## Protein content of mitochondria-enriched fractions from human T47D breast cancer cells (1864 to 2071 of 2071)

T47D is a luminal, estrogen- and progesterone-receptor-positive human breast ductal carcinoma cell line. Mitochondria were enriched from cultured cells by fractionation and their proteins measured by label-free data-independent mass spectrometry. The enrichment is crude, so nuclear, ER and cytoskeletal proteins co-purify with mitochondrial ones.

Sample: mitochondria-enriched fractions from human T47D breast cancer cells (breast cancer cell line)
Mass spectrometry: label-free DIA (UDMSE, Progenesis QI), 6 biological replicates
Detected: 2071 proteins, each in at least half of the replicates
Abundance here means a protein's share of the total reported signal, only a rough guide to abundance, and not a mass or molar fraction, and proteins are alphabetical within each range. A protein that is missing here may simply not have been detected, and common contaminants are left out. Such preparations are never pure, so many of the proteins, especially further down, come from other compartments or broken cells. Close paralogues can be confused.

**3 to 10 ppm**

| gene | accession | known location |
| --- | --- | --- |
| AASDH | Q4L235 |  |
| ABCA7 | Q8IZY2 | cell membrane and Golgi |
| ABCF3 | Q9NUQ8 |  |
| ACOT9 | Q9Y305 | mitochondrion |
| ACSL4 | O60488 | mitochondrion and peroxisome |
| ACTR1A | P61163 | cytoplasm and cytoskeleton |
| ADD1 | P35611 | cytoplasm and cytoskeleton |
| ARHGAP31 | Q2M1Z3 | cell projection and lamellipodium |
| ARHGEF10 | O15013 |  |
| ASTN1 | O14525 | cell membrane and perikaryon |
| ASTN2 | O75129 | membrane and perikaryon |
| ATP1A2 | P50993 | membrane and cell membrane |
| ATP5IF1 | Q9UII2 | mitochondrion |
| BCAT2 | O15382 | mitochondrion |
| BCOR | Q6W2J9 | nucleus |
| BDH1 | Q02338 | mitochondrion |
| BTBD9 | Q96Q07 |  |
| CC2D1A | Q6P1N0 | cytoplasm and nucleus |
| CFAP77 | Q6ZQR2 | cytoplasm and cytoskeleton |
| CPT2 | P23786 | mitochondrion |
| CTR9 | Q6PD62 | nucleus |
| DGKH | Q86XP1 | cytoplasm and cell membrane |
| DIP2A | Q14689 | cell membrane and mitochondrion |
| DLGAP2 | Q9P1A6 | cell membrane and postsynaptic density |
| DNAJA2 | O60884 | membrane |
| DNAJC10 | Q8IXB1 | endoplasmic reticulum |
| EEA1 | Q15075 | cytoplasm and early endosome membrane |
| EPHA7 | Q15375 | cell membrane |
| EPHA8 | P29322 | cell membrane and cell projection |
| ESCO1 | Q5FWF5 | nucleus and chromosome |
| FER | P16591 | cytoplasm and cytoskeleton |
| FMR1 | Q06787 | cytoplasm and cytoplasmic ribonucleoprotein granule |
| GCSH | P23434 | mitochondrion |
| GOLGA3 | Q08378 | cytoplasm and Golgi |
| GSPT1 | P15170 |  |
| HLTF | Q14527 | cytoplasm and nucleus |
| HMMR | O75330 | cell surface and cytoplasm |
| HPS3 | Q969F9 | cytoplasm and cytosol |
| IMPDH2 | P12268 | cytoplasm and nucleus |
| J3KR12 | J3KR12 |  |
| LCN2 | P80188 | secreted and cytoplasmic granule lumen |
| LGALS1 | P09382 | secreted and extracellular space |
| LRRC7 | Q96NW7 | cytoplasm and postsynaptic density |
| LRRN2 | O75325 | membrane |
| MACF1 | A0A5F9ZGX0 |  |
| MAP2 | P11137 | cytoplasm and cytoskeleton |
| MCM3 | P25205 | nucleus and chromosome |
| MYH4/SCARA5 | Q9Y623 | cytoplasm and myofibril |
| MYH6 | P13533 | cytoplasm and myofibril |
| NAPB | Q9H115 | membrane |
| NFKB1 | P19838 | cytoplasm and nucleus |
| NLRP2 | Q9NX02 | cytoplasm |
| NUDC | Q9Y266 | cytoplasm and cytoskeleton |
| OTOF | Q9HC10 | cytoplasmic vesicle and secretory vesicle |
| PAM | P19021 | cytoplasmic vesicle and secretory vesicle membrane |
| PFKFB2/PFKFB1 | O60825 |  |
| POLE | Q07864 | nucleus |
| PSD3 | Q9NYI0 | cell membrane and cell projection |
| PSMD12 | O00232 |  |
| PXDNL | A1KZ92 | secreted and endoplasmic reticulum |
| QSER1 | Q2KHR3 | chromosome |
| RALA | P11233 | cell membrane and cleavage furrow |
| RESF1 | Q9HCM1 | nucleus |
| RNF6 | Q9Y252 | nucleus and cytoplasm |
| RPL24 | P83731 | cytoplasm |
| RPS8 | P62241 | cytoplasm and membrane |
| SCAF11 | Q99590 | nucleus |
| SCO2 | O43819 | mitochondrion |
| SDCCAG8 | Q86SQ7 | cytoplasm and cytoskeleton |
| SNRPC | P09234 | nucleus |
| SPECC1 | Q5M775 | nucleus and membrane |
| STXBP5 | Q5T5C0 | cytoplasm and cell membrane |
| TBC1D5 | Q92609 | endosome membrane and cytoplasmic vesicle |
| TBL2 | Q9Y4P3 |  |
| TCERG1 | O14776 | nucleus |
| TIMM50 | Q3ZCQ8 | mitochondrion and nucleus |
| TMOD4 | Q9NZQ9 | cytoplasm and cytoskeleton |
| TNIK | Q9UKE5 | nucleus and cytoplasm |
| TNKS2 | Q9H2K2 | cytoplasm and Golgi |
| TOP1MT | Q969P6 | mitochondrion |
| USO1 | O60763 | cytoplasm and cytosol |
| VPS13A | Q96RL7 | mitochondrion and endoplasmic reticulum |
| WNT9B | O14905 | secreted and extracellular space |
| XRCC4 | Q13426 | nucleus and chromosome |
| ZNF594 | Q96JF6 | nucleus |

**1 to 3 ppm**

| gene name | accession | known location |
| --- | --- | --- |
| ABCC1 | P33527 | cell membrane and basolateral cell membrane |
| ACAD9 | Q9H845 | mitochondrion |
| ADAM9 | Q13443 | cell membrane and secreted |
| ADAMTS7 | Q9UKP4 | secreted and extracellular space |
| ADGRD2 | Q7Z7M1 | membrane |
| AKAP5 | P24588 | postsynaptic recycling endosome membrane and cell projection |
| ARHGAP4 | P98171 | cytoplasm |
| ARHGEF10L | Q9HCE6 | cytoplasm |
| ARMCX4 | Q5H9R4 | membrane |
| ATP2C2 | O75185 | Golgi and cell membrane |
| B4GALT1 | P15291 | Golgi and cell membrane |
| CACNA1E | Q15878 | membrane |
| CARS1 | P49589 | cytoplasm |
| CD151 | P48509 | cell membrane |
| CDH12 | P55289 | cell membrane |
| CHGB | P05060 | secreted |
| CRAT | P43155 | endoplasmic reticulum and peroxisome |
| DIP2C | Q9Y2E4 |  |
| DLG5 | Q8TDM6 | cell junction and cell membrane |
| DNAH11 | Q96DT5 | cytoplasm and cytoskeleton |
| DPP3 | Q9NY33 | cytoplasm and cytosol |
| DRC3 | Q9H069 | cytoplasm and cytoskeleton |
| DTNA | Q9Y4J8 | cytoplasm and synapse |
| ECI2 | O75521 | mitochondrion and peroxisome |
| ETHE1 | O95571 | cytoplasm and nucleus |
| EXOC6B | Q9Y2D4 |  |
| FBXL18 | Q96ME1 |  |
| FKBP8 | Q14318 | mitochondrion |
| GAA | P10253 | lysosome |
| GBP6 | Q6ZN66 | cytoplasmic vesicle |
| GTF2F1 | P35269 | nucleus |
| HNRNPD | Q14103 | nucleus and cytoplasm |
| HS6ST3 | Q8IZP7 | membrane |
| HSPH1 | Q92598 | cytoplasm |
| IGFN1/WRAP53 | Q86VF2 | nucleus and cytoplasm |
| IQCG | Q9H095 | cytoplasm and cell projection |
| KDM5D | Q9BY66 | nucleus |
| KIF21A | Q7Z4S6 | cytoplasm and cytoskeleton |
| KLC4 | Q9NSK0 | cytoplasm and cytoskeleton |
| KSR1 | Q8IVT5 | cytoplasm and membrane |
| LCP1 | P13796 | cytoplasm and cytoskeleton |
| LRRC36 | Q1X8D7 |  |
| LRRC47 | Q8N1G4 |  |
| LYST | Q99698 | cytoplasm |
| MAP3K7 | O43318 | cytoplasm and cell membrane |
| MAST2 | Q6P0Q8 | cytoplasm and cytoskeleton |
| MDGA2 | Q7Z553 | cell membrane |
| MTHFD2 | P13995 | mitochondrion |
| MYO18A | Q92614 | Golgi and cytoplasm |
| NAGLU | P54802 | lysosome |
| NCAPG | Q9BPX3 | nucleus and cytoplasm |
| NDST4 | Q9H3R1 | Golgi |
| NDUFB11 | Q9NX14 | mitochondrion |
| NDUFS5 | O43920 | mitochondrion |
| NOX1 | Q9Y5S8 | cell projection and invadopodium membrane |
| NPC1L1 | Q9UHC9 | apical cell membrane and cell membrane |
| NSD2 | O96028 | nucleus and chromosome |
| NUP93 | Q8N1F7 | nucleus and nuclear pore complex |
| ORC1 | Q13415 | nucleus |
| OS9 | Q13438 | endoplasmic reticulum |
| PALLD | Q8WX93 | cytoplasm and cytoskeleton |
| PARD3 | Q8TEW0 | cytoplasm and endomembrane system |
| PLCB2 | Q00722 |  |
| PNPT1 | Q8TCS8 | cytoplasm and mitochondrion |
| POTED/POTEC | Q86YR6 | cell membrane |
| PPFIBP2 | Q8ND30 |  |
| PRDM16 | Q9HAZ2 | nucleus and cytoplasm |
| PSMC4 | P43686 | cytoplasm and nucleus |
| PWWP4 | A0A494C071 |  |
| RAB43 | Q86YS6 | cytoplasmic vesicle and phagosome |
| RASD2 | Q96D21 | cell membrane |
| RBAK | Q9NYW8 | nucleus |
| RC3H1 | Q5TC82 | cytoplasm and p-body |
| RICTOR | Q6R327 | cell membrane and endoplasmic reticulum |
| RPL30 | P62888 | cytoplasm |
| RPS23 | P62266 | cytoplasm and cytosol |
| SETMAR | Q53H47 | nucleus and chromosome |
| SIX6OS1 | Q8N1H7 | chromosome |
| SLC12A5 | Q9H2X9 | cell membrane and cell projection |
| SLC16A3 | O15427 | cell membrane and basolateral cell membrane |
| SNX1/SNX2 | Q13596 | endosome membrane and Golgi |
| STARD9 | Q9P2P6 | cytoplasm and cytoskeleton |
| SYNRG | Q9UMZ2 | cytoplasm and Golgi |
| TAOK3 | Q9H2K8 | cytoplasm and cell membrane |
| TEX11 | Q8IYF3 | chromosome |
| TMX3 | Q96JJ7 | endoplasmic reticulum |
| TNFRSF10B | O14763 | membrane |
| TP53BP2 | Q13625 | cytoplasm and perinuclear region |
| TRANK1 | O15050 |  |
| TRIM25 | Q14258 | cytoplasm and stress granule |
| UBR2 | Q8IWV8 | nucleus and chromosome |
| UHRF1BP1 | H7C1J4 |  |
| UNC13D | Q70J99 | cytoplasm and membrane |
| UPF1 | Q92900 | cytoplasm and p-body |
| VWA3A | A6NCI4 | secreted |
| YWHAQ | P27348 | cytoplasm |
| ZC3H13 | Q5T200 | nucleus and nucleoplasm |
| ZNF618 | Q5T7W0 | nucleus and chromosome |
| ZNF827 | Q17R98 | nucleus and chromosome |

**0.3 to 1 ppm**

| gene | accession | known location |
| --- | --- | --- |
| ABCA4 | P78363 | membrane and endoplasmic reticulum |
| ARHGEF26 | Q96DR7 | cell projection and ruffle |
| ATP2B1 | P20020 | cell membrane and basolateral cell membrane |
| BPTF | Q12830 | cytoplasm and nucleus |
| BRD10 | Q5HYC2 | nucleus |
| CAPRIN2 | Q6IMN6 | cytoplasm and mitochondrion |
| CLP1 | Q92989 | nucleus |
| ERC1 | Q8IUD2 | cytoplasm and cytoskeleton |
| GLTPD2 | A6NH11 |  |
| IFT70B | Q8N4P2 | cell projection and cilium |
| LRRC9 | Q6ZRR7 |  |
| PLOD3 | O60568 | rough endoplasmic reticulum and endoplasmic reticulum |
| SLC26A8 | Q96RN1 | membrane |
| SLC39A7 | Q92504 | endoplasmic reticulum and Golgi |
| STRBP | Q96SI9 | cytoplasm |
| TANC1 | Q9C0D5 | postsynaptic density |
| TBC1D31 | Q96DN5 | cytoplasm and cytoskeleton |
| TENM3 | Q9P273 | cell membrane and cell projection |
| VPS18 | Q9P253 | late endosome membrane and lysosome |
| VWA8 | A3KMH1 | mitochondrion and peroxisome |
| ZNF536 | O15090 | nucleus |

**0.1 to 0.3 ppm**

| symbol | protein id |
| --- | --- |
| CDC42BPG | Q6DT37 |
| KANSL1L | A0AUZ9 |
| PFKFB3 | Q16875 |